MRPS18A (Large ribosomal subunit protein mL66) in Bos taurus

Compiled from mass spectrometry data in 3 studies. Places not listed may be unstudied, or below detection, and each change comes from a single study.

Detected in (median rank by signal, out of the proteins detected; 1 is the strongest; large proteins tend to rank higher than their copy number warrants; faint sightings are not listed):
• myoblasts: #1200 of 4800 (1 study)
• granulosa cells: #2500 of 4100 (1 study)
• kidney: #3300 of 5200 (1 study)